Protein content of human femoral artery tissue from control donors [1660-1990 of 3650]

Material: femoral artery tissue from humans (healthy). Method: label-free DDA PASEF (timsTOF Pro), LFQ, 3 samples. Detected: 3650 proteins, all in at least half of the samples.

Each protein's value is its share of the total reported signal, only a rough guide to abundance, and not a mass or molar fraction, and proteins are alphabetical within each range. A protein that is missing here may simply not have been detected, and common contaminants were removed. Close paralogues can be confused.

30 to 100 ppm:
- AAMDC, Mth938 domain-containing protein [Q9H7C9]
- ABHD10, Palmitoyl-protein thioesterase ABHD10, mitochondrial [Q9NUJ1]
- ACAA1, 3-ketoacyl-CoA thiolase, peroxisomal [P09110]
- ACADM, Medium-chain specific acyl-CoA dehydrogenase, mitochondrial [P11310]
- ACAT2, Acetyl-CoA acetyltransferase, cytosolic [Q9BWD1]
- ACOT1, Acyl-coenzyme A thioesterase 1 [Q86TX2]
- ACSL3, Fatty acid CoA ligase Acsl3 [O95573]
- ACTL6A, Actin-like protein 6A [O96019]
- ACYP2, Acylphosphatase-2 [P14621]
- ADD3, Gamma-adducin [Q9UEY8]
- ADI1, Acireductone dioxygenase [Q9BV57]
- ADSL, Adenylosuccinate lyase [P30566]
- ADSS2, Adenylosuccinate synthetase isozyme 2 [P30520]
- AGO1, Protein argonaute-1 [Q9UL18]
- AGO2, Protein argonaute-2 [Q9UKV8]
- AHCYL1, S-adenosylhomocysteine hydrolase-like protein 1 [O43865]
- AHSA1, Activator of 90 kDa heat shock protein ATPase homolog 1 [O95433]
- AIFM1, Apoptosis-inducing factor 1, mitochondrial [O95831]
- AIMP1, Aminoacyl tRNA synthase complex-interacting multifunctional protein 1 [Q12904]
- AIMP2, Aminoacyl tRNA synthase complex-interacting multifunctional protein 2 [Q13155]
- AKR1C3, Aldo-keto reductase family 1 member C3 [P42330]
- AKT1, RAC-alpha serine/threonine-protein kinase [P31749]
- ALDH18A1, Delta-1-pyrroline-5-carboxylate synthase [P54886]
- ALDH1L2, Mitochondrial 10-formyltetrahydrofolate dehydrogenase [Q3SY69]
- ALDH4A1, Delta-1-pyrroline-5-carboxylate dehydrogenase, mitochondrial [P30038]
- ALDOB, Fructose-bisphosphate aldolase B [P05062]
- ANO6, Anoctamin-6 [Q4KMQ2]
- AP1B1, AP-1 complex subunit beta-1 [Q10567]
- AP3S1, AP-3 complex subunit sigma-1 [Q92572]
- API5, Apoptosis inhibitor 5 [Q9BZZ5]
- APOOL, MICOS complex subunit MIC27 [Q6UXV4]
- ARL6IP1, ADP-ribosylation factor-like protein 6-interacting protein 1 [Q15041]
- BAX, Apoptosis regulator BAX [Q07812]
- BCAP29, B-cell receptor-associated protein 29 [Q9UHQ4]
- BRK1, Protein BRICK1 [Q8WUW1]
- BROX, BRO1 domain-containing protein BROX [Q5VW32]
- CACNA1E, Voltage-dependent R-type calcium channel subunit alpha-1E [Q15878]
- CARS1, Cysteine--tRNA ligase, cytoplasmic [P49589]
- CCDC80, Coiled-coil domain-containing protein 80 [Q76M96]
- CD93, Complement component C1q receptor [Q9NPY3]
- COASY, Bifunctional coenzyme A synthase [Q13057]
- COPE, Coatomer subunit epsilon [O14579]
- COPS2, COP9 signalosome complex subunit 2 [P61201]
- COPS5, COP9 signalosome complex subunit 5 [Q92905]
- CPN1, Carboxypeptidase N catalytic chain [P15169]
- CPT1A, Carnitine O-palmitoyltransferase 1, liver isoform [P50416]
- CPT2, Carnitine O-palmitoyltransferase 2, mitochondrial [P23786]
- CRELD1, Protein disulfide isomerase CRELD1 [Q96HD1]
- CRKL, Crk-like protein [P46109]
- CSK, Tyrosine-protein kinase CSK [P41240]
- CTBP1, C-terminal-binding protein 1 [Q13363]
- CTNNA1, Catenin alpha-1 [P35221]
- CTNNB1, Catenin beta-1 [P35222]
- CUL3, Cullin-3 [Q13618]
- CYB5A, Cytochrome b5 [P00167]
- DAPK3, Death-associated protein kinase 3 [O43293]
- DAZAP1, DAZ-associated protein 1 [Q96EP5]
- DCXR, L-xylulose reductase [Q7Z4W1]
- DDX6, Probable ATP-dependent RNA helicase DDX6 [P26196]
- DECR1, 2,4-dienoyl-CoA reductase [(3E)-enoyl-CoA-producing], mitochondrial [Q16698]
- DHX15, ATP-dependent RNA helicase DHX15 [O43143]
- DIABLO, Diablo IAP-binding mitochondrial protein [Q9NR28]
- DIAPH2, Protein diaphanous homolog 2 [O60879]
- DNAJA2, DnaJ homolog subfamily A member 2 [O60884]
- DNAJB11, DnaJ homolog subfamily B member 11 [Q9UBS4]
- DNAJC5, DnaJ homolog subfamily C member 5 [Q9H3Z4]
- DNM1L, Dynamin-1-like protein [O00429]
- DNMBP, Dynamin-binding protein [Q6XZF7]
- DYNC1LI1, Cytoplasmic dynein 1 light intermediate chain 1 [Q9Y6G9]
- DYNLT3, Dynein light chain Tctex-type 3 [P51808]
- ECM1, Extracellular matrix protein 1 [Q16610]
- EDF1, Endothelial differentiation-related factor 1 [O60869]
- EIF2B1, Translation initiation factor eIF2B subunit alpha [Q14232]
- EIF3C/EIF3CL, Eukaryotic translation initiation factor 3 subunit C [Q99613]
- EIF3D, Eukaryotic translation initiation factor 3 subunit D [O15371]
- EIF3G, Eukaryotic translation initiation factor 3 subunit G [O75821]
- EIF3I, Eukaryotic translation initiation factor 3 subunit I [Q13347]
- EIF3M, Eukaryotic translation initiation factor 3 subunit M [Q7L2H7]
- EIF4A3, Eukaryotic initiation factor 4A-III [P38919]
- EIF4B, Eukaryotic translation initiation factor 4B [P23588]
- EIF4E, Eukaryotic translation initiation factor 4E [P06730]
- EIF4G1, Eukaryotic translation initiation factor 4 gamma 1 [Q04637]
- EIF4G2, Eukaryotic translation initiation factor 4 gamma 2 [P78344]
- ELAVL1, ELAV-like protein 1 [Q15717]
- EML4, Echinoderm microtubule-associated protein-like 4 [Q9HC35]
- EPN1, Epsin-1 [Q9Y6I3]
- ERAP1, Endoplasmic reticulum aminopeptidase 1 [Q9NZ08]
- ERI3, ERI1 exoribonuclease 3 [O43414]
- ERO1A, ERO1-like protein alpha [Q96HE7]
- FAHD1, Oxaloacetate tautomerase FAHD1, mitochondrial [Q6P587]
- FAP, Prolyl endopeptidase FAP [Q12884]
- FARSA, Phenylalanine--tRNA ligase alpha subunit [Q9Y285]
- FARSB, Phenylalanine--tRNA ligase beta subunit [Q9NSD9]
- FBL, rRNA 2'-O-methyltransferase fibrillarin [P22087]
- FCGRT, IgG receptor FcRn large subunit p51 [P55899]
- FKBP8, Peptidyl-prolyl cis-trans isomerase FKBP8 [Q14318]
- FN3KRP, Ketosamine-3-kinase [Q9HA64]
- FUBP1, Far upstream element-binding protein 1 [Q96AE4]
- FUCA1, Tissue alpha-L-fucosidase [P04066]
- FYCO1, FYVE and coiled-coil domain-containing protein 1 [Q9BQS8]
- G3BP1, Ras GTPase-activating protein-binding protein 1 [Q13283]
- GALNT2, Polypeptide N-acetylgalactosaminyltransferase 2 [Q10471]
- GATD1, Glutamine amidotransferase-like class 1 domain-containing protein 1 [Q8NB37]
- GLG1, Golgi apparatus protein 1 [Q92896]
- GLRX3, Glutaredoxin-3 [O76003]
- GLTP, Glycolipid transfer protein [Q9NZD2]
- GMDS, GDP-mannose 4,6 dehydratase [O60547]
- GMPR2, GMP reductase 2 [Q9P2T1]
- GNAI1, Guanine nucleotide-binding protein G(i) subunit alpha-1 [P63096]
- GNAO1, Guanine nucleotide-binding protein G(o) subunit alpha [P09471]
- GNG10, Guanine nucleotide-binding protein G(I)/G(S)/G(O) subunit gamma-10 [P50151]
- GNG2, Guanine nucleotide-binding protein G(I)/G(S)/G(O) subunit gamma-2 [P59768]
- GOLGA2, Golgin subfamily A member 2 [Q08379]
- GORASP2, Golgi reassembly-stacking protein 2 [Q9H8Y8]
- GPD1, Glycerol-3-phosphate dehydrogenase [NAD(+)], cytoplasmic [P21695]
- GSTA1/GSTA2, Glutathione S-transferase A1 [P08263]
- GULP1, PTB domain-containing engulfment adapter protein 1 [Q9UBP9]
- GYS1, Glycogen [starch] synthase, muscle [P13807]
- H6PD, GDH/6PGL endoplasmic bifunctional protein [O95479]
- HABP2, Factor VII-activating protease [Q14520]
- HAPLN1, Hyaluronan and proteoglycan link protein 1 [P10915]
- HARS1, Histidine--tRNA ligase, cytoplasmic [P12081]
- HCLS1, Hematopoietic lineage cell-specific protein [P14317]
- HDHD2, Haloacid dehalogenase-like hydrolase domain-containing protein 2 [Q9H0R4]
- HGS, Hepatocyte growth factor-regulated tyrosine kinase substrate [O14964]
- HIBCH, 3-hydroxyisobutyryl-CoA hydrolase, mitochondrial [Q6NVY1]
- HMCN1, Hemicentin-1 [Q96RW7]
- HNRNPA0, Heterogeneous nuclear ribonucleoprotein A0 [Q13151]
- HNRNPLL, Heterogeneous nuclear ribonucleoprotein L-like [Q8WVV9]
- HRAS, GTPase HRas [P01112]
- HS1BP3, HCLS1-binding protein 3 [Q53T59]
- HSDL2, Hydroxysteroid dehydrogenase-like protein 2 [Q6YN16]
- HTATSF1, 17S U2 SnRNP complex component HTATSF1 [O43719]
- IARS2, Isoleucine--tRNA ligase, mitochondrial [Q9NSE4]
- IKBKB, Inhibitor of nuclear factor kappa-B kinase subunit beta [O14920]
- IMPDH2, Inosine-5'-monophosphate dehydrogenase 2 [P12268]
- INF2, Inverted formin-2 [Q27J81]
- ISOC1, Isochorismatase domain-containing protein 1 [Q96CN7]
- ITGA11, Integrin alpha-11 [Q9UKX5]
- ITGB2, Integrin beta-2 [P05107]
- ITM2B, Integral membrane protein 2B [Q9Y287]
- JPH2, Junctophilin-2 [Q9BR39]
- KDSR, 3-ketodihydrosphingosine reductase [Q06136]
- KIF2A, Kinesin-like protein KIF2A [O00139]
- KPNA6/KPNA5, Importin subunit alpha-7 [O60684]
- LAMTOR2, Ragulator complex protein LAMTOR2 [Q9Y2Q5]
- LAMTOR3, Ragulator complex protein LAMTOR3 [Q9UHA4]
- LIMCH1, LIM and calponin homology domains-containing protein 1 [Q9UPQ0]
- LMNB1, Lamin-B1 [P20700]
- LRRC47, Leucine-rich repeat-containing protein 47 [Q8N1G4]
- LXN, Latexin [Q9BS40]
- LZIC, Protein LZIC [Q8WZA0]
- M6PR, Cation-dependent mannose-6-phosphate receptor [P20645]
- MANF, Mesencephalic astrocyte-derived neurotrophic factor [P55145]
- MAP1A, Microtubule-associated protein 1A [P78559]
- MAP1LC3A, Microtubule-associated protein 1 light chain 3 alpha [Q9H492]
- MAP1S, Microtubule-associated protein 1S [Q66K74]
- MAPRE2, Microtubule-associated protein RP/EB family member 2 [Q15555]
- MASP2, Mannan-binding lectin serine protease 2 [O00187]
- MAT2A, S-adenosylmethionine synthase isoform type-2 [P31153]
- MAT2B, Methionine adenosyltransferase 2 subunit beta [Q9NZL9]
- MBNL1/MBNL2, Muscleblind-like protein 1 [Q9NR56]
- MCU, Calcium uniporter protein, mitochondrial [Q8NE86]
- ME2, NAD-dependent malic enzyme, mitochondrial [P23368]
- MECP2, Methyl-CpG-binding protein 2 [P51608]
- MGST2, Microsomal glutathione S-transferase 2 [Q99735]
- MLEC, Malectin [Q14165]
- MOGS, Mannosyl-oligosaccharide glucosidase [Q13724]
- MPC2, Mitochondrial pyruvate carrier 2 [O95563]
- MPO, Myeloperoxidase [P05164]
- MPRIP, Myosin phosphatase Rho-interacting protein [Q6WCQ1]
- MPST, 3-mercaptopyruvate sulfurtransferase [P25325]
- MRC2, C-type mannose receptor 2 [Q9UBG0]
- MT-ND5, NADH-ubiquinone oxidoreductase chain 5 [P03915]
- MTARC2, Mitochondrial amidoxime reducing component 2 [Q969Z3]
- MTCH2, Mitochondrial carrier homolog 2 [Q9Y6C9]
- MYOZ1, Myozenin-1 [Q9NP98]
- NAA10, N-alpha-acetyltransferase 10 [P41227]
- NAE1, NEDD8-activating enzyme E1 regulatory subunit [Q13564]
- NAPG, Gamma-soluble NSF attachment protein [Q99747]
- NAPRT, Nicotinate phosphoribosyltransferase [Q6XQN6]
- NAXD, ATP-dependent (S)-NAD(P)H-hydrate dehydratase [Q8IW45]
- NDUFA12, NADH dehydrogenase [ubiquinone] 1 alpha subcomplex subunit 12 [Q9UI09]
- NDUFA13, NADH dehydrogenase [ubiquinone] 1 alpha subcomplex subunit 13 [Q9P0J0]
- NDUFA8, NADH dehydrogenase [ubiquinone] 1 alpha subcomplex subunit 8 [P51970]
- NDUFA9, NADH dehydrogenase [ubiquinone] 1 alpha subcomplex subunit 9, mitochondrial [Q16795]
- NDUFB11, NADH dehydrogenase [ubiquinone] 1 beta subcomplex subunit 11, mitochondrial [Q9NX14]
- NDUFB6, NADH dehydrogenase [ubiquinone] 1 beta subcomplex subunit 6 [O95139]
- NDUFB8, NADH dehydrogenase [ubiquinone] 1 beta subcomplex subunit 8, mitochondrial [O95169]
- NDUFS8, NADH dehydrogenase [ubiquinone] iron-sulfur protein 8, mitochondrial [O00217]
- NFKBIA, NF-kappa-B inhibitor alpha [P25963]
- NHLRC2, NHL repeat-containing protein 2 [Q8NBF2]
- NID2, Nidogen-2 [Q14112]
- NIF3L1, NIF3-like protein 1 [Q9GZT8]
- NRP1, Neuropilin-1 [O14786]
- NSF, Vesicle-fusing ATPase [P46459]
- NT5C2, Cytosolic purine 5'-nucleotidase [P49902]
- NUCB1, Nucleobindin-1 [Q02818]
- NUDCD3, NudC domain-containing protein 3 [Q8IVD9]
- NUMB, Protein numb homolog [P49757]
- OCIAD1, OCIA domain-containing protein 1 [Q9NX40]
- OPA1, Dynamin-like GTPase OPA1, mitochondrial [O60313]
- ORM2, Alpha-1-acid glycoprotein 2 [P19652]
- OSTF1, Osteoclast-stimulating factor 1 [Q92882]
- PAK2, Serine/threonine-protein kinase PAK 2 [Q13177]
- PALM, Paralemmin-1 [O75781]
- PARP1, Poly [ADP-ribose] polymerase 1 [P09874]
- PBDC1, Protein PBDC1 [Q9BVG4]
- PCCA, Propionyl-CoA carboxylase alpha chain, mitochondrial [P05165]
- PDAP1, 28 kDa heat- and acid-stable phosphoprotein [Q13442]
- PDCD10, Programmed cell death protein 10 [Q9BUL8]
- PDE3A, cGMP-inhibited 3',5'-cyclic phosphodiesterase 3A [Q14432]
- PFDN4, Prefoldin subunit 4 [Q9NQP4]
- PFDN5, Prefoldin subunit 5 [Q99471]
- PFDN6, Prefoldin subunit 6 [O15212]
- PGAM2, Phosphoglycerate mutase 2 [P15259]
- PHYHD1, Phytanoyl-CoA dioxygenase domain-containing protein 1 [Q5SRE7]
- PIP4K2A, Phosphatidylinositol 5-phosphate 4-kinase type-2 alpha [P48426]
- PIP4K2B, Phosphatidylinositol 5-phosphate 4-kinase type-2 beta [P78356]
- PITRM1, Presequence protease, mitochondrial [Q5JRX3]
- PLCL1, Inactive phospholipase C-like protein 1 [Q15111]
- PLEK, Pleckstrin [P08567]
- PLIN2, Perilipin-2 [Q99541]
- PLOD1, Procollagen-lysine,2-oxoglutarate 5-dioxygenase 1 [Q02809]
- PLXNB2, Plexin-B2 [O15031]
- PNPO, Pyridoxine-5'-phosphate oxidase [Q9NVS9]
- PODN, Podocan [Q7Z5L7]
- POGLUT3, Protein O-glucosyltransferase 3 [Q7Z4H8]
- PPP2R5D, Serine/threonine-protein phosphatase 2A 56 kDa regulatory subunit delta isoform [Q14738]
- PPP3CA, Protein phosphatase 3 catalytic subunit alpha [Q08209]
- PPP5C, Serine/threonine-protein phosphatase 5 [P53041]
- PRKAA1, 5'-AMP-activated protein kinase catalytic subunit alpha-1 [Q13131]
- PRKRA, Interferon-inducible double-stranded RNA-dependent protein kinase activator A [O75569]
- PRSS23, Serine protease 23 [O95084]
- PSIP1, PC4 and SFRS1-interacting protein [O75475]
- PSMB6, Proteasome subunit beta type-6 [P28072]
- PSMC4, 26S proteasome regulatory subunit 6B [P43686]
- PSMC5, 26S proteasome regulatory subunit 8 [P62195]
- PSMD10, 26S proteasome non-ATPase regulatory subunit 10 [O75832]
- PSMD14, 26S proteasome non-ATPase regulatory subunit 14 [O00487]
- PSPC1, Paraspeckle component 1 [Q8WXF1]
- PTPRC, Receptor-type tyrosine-protein phosphatase C [P08575]
- PUF60, Poly(U)-binding-splicing factor PUF60 [Q9UHX1]
- PXN, Paxillin [P49023]
- QARS1, Glutamine--tRNA ligase [P47897]
- RABGAP1, Rab GTPase-activating protein 1 [Q9Y3P9]
- RALB, Ras-related protein Ral-B [P11234]
- RALY, RNA-binding protein Raly [Q9UKM9]
- RAP2B, Ras-related protein Rap-2b [P61225]
- RBPMS, RNA-binding protein with multiple splicing [Q93062]
- RCN3, Reticulocalbin-3 [Q96D15]
- RECK, Reversion-inducing cysteine-rich protein with Kazal motifs [O95980]
- RECQL, ATP-dependent DNA helicase Q1 [P46063]
- RFTN1, Raftlin [Q14699]
- RPL10/RPL10L, Large ribosomal subunit protein uL16 [P27635]
- RPL24, Large ribosomal subunit protein eL24 [P83731]
- RPL34, Large ribosomal subunit protein eL34 [P49207]
- RPL37A, Large ribosomal subunit protein eL43 [P61513]
- RPL38, Large ribosomal subunit protein eL38 [P63173]
- RPS26/RPS26P11, Small ribosomal subunit protein eS26 [P62854]
- RRAGA/RRAGB, Ras-related GTP-binding protein A [Q7L523]
- SAA2, Serum amyloid A-2 protein [P0DJI9]
- SAE1, SUMO-activating enzyme subunit 1 [Q9UBE0]
- SCO1, Protein SCO1 homolog, mitochondrial [O75880]
- SCRN2, Secernin-2 [Q96FV2]
- SCUBE3, Signal peptide, CUB and EGF-like domain-containing protein 3 [Q8IX30]
- SEC61B, Protein transport protein Sec61 subunit beta [P60468]
- SEPTIN6, Septin-6 [Q14141]
- SERPINA7, Thyroxine-binding globulin [P05543]
- SERPINB9, Serpin B9 [P50453]
- SETD7, Histone-lysine N-methyltransferase SETD7 [Q8WTS6]
- SF1, Splicing factor 1 [Q15637]
- SFRP2, Secreted frizzled-related protein 2 [Q96HF1]
- SHMT2, Serine hydroxymethyltransferase, mitochondrial [P34897]
- SMARCA2/SMARCA4, SWI/SNF-related matrix-associated actin-dependent regulator of chromatin subfamily A member 2 [P51531]
- SMOC2, SPARC-related modular calcium-binding protein 2 [Q9H3U7]
- SNRNP70, U1 small nuclear ribonucleoprotein 70 kDa [P08621]
- SNRPF, Small nuclear ribonucleoprotein F [P62306]
- SNTA1, Alpha-1-syntrophin [Q13424]
- SNTB1, Beta-1-syntrophin [Q13884]
- SPON1, Spondin-1 [Q9HCB6]
- SRM, Spermidine synthase [P19623]
- SRPX, Sushi repeat-containing protein SRPX [P78539]
- SSPN, Sarcospan [Q14714]
- SSR1, Translocon-associated protein subunit alpha [P43307]
- STAT1, Signal transducer and activator of transcription 1-alpha/beta [P42224]
- STIM1, Stromal interaction molecule 1 [Q13586]
- STING1, Stimulator of interferon genes protein [Q86WV6]
- STK24, Serine/threonine-protein kinase 24 [Q9Y6E0]
- STX12, Syntaxin-12 [Q86Y82]
- SUMF2, Inactive C-alpha-formylglycine-generating enzyme 2 [Q8NBJ7]
- TARDBP, TAR DNA-binding protein 43 [Q13148]
- TFRC, Transferrin receptor protein 1 [P02786]
- TIMP2, Metalloproteinase inhibitor 2 [P16035]
- TIPRL, TIP41-like protein [O75663]
- TJP1, Tight junction protein 1 [Q07157]
- TJP2, Tight junction protein 2 [Q9UDY2]
- TM9SF2, Transmembrane 9 superfamily member 2 [Q99805]
- TM9SF3, Transmembrane 9 superfamily member 3 [Q9HD45]
- TMBIM1, Protein lifeguard 3 [Q969X1]
- TMEM14C, Transmembrane protein 14C [Q9P0S9]
- TMEM263, Transmembrane protein 263 [Q8WUH6]
- TNPO1, Transportin-1 [Q92973]
- TPR, Nucleoprotein TPR [P12270]
- TRAPPC1, Trafficking protein particle complex subunit 1 [Q9Y5R8]
- TRIM25, E3 ubiquitin/ISG15 ligase TRIM25 [Q14258]
- TRIOBP, TRIO and F-actin-binding protein [Q9H2D6]
- TRMT112, Multifunctional methyltransferase subunit TRM112-like protein [Q9UI30]
- TSG101, Tumor susceptibility gene 101 protein [Q99816]
- TSPAN9, Tetraspanin-9 [O75954]
- TTLL12, Tubulin--tyrosine ligase-like protein 12 [Q14166]
- UACA, Uveal autoantigen with coiled-coil domains and ankyrin repeats [Q9BZF9]
- UBA2, SUMO-activating enzyme subunit 2 [Q9UBT2]
- UBE2H, Ubiquitin-conjugating enzyme E2 H [P62256]
- UBXN4, UBX domain-containing protein 4 [Q92575]
- UFL1, E3 UFM1-protein ligase 1 [O94874]
- UGGT1, UDP-glucose:glycoprotein glucosyltransferase 1 [Q9NYU2]
- UNC45A, Protein unc-45 homolog A [Q9H3U1]
- UPF1, Regulator of nonsense transcripts 1 [Q92900]
- UQCRQ, Cytochrome b-c1 complex subunit 8 [O14949]
- USP15, Ubiquitin carboxyl-terminal hydrolase 15 [Q9Y4E8]
- VARS1, Valine--tRNA ligase [P26640]
- VAT1L, Synaptic vesicle membrane protein VAT-1 homolog-like [Q9HCJ6]
- VPS28, Vacuolar protein sorting-associated protein 28 homolog [Q9UK41]
- VPS33B, Vacuolar protein sorting-associated protein 33B [Q9H267]
- VPS4A, Vacuolar protein sorting-associated protein 4A [Q9UN37]
- VWA5A, von Willebrand factor A domain-containing protein 5A [O00534]
- WDFY1, WD repeat and FYVE domain-containing protein 1 [Q8IWB7]
- WDR82, WD repeat-containing protein 82 [Q6UXN9]
- WFS1, Wolframin [O76024]
- YKT6, Synaptobrevin homolog YKT6 [O15498]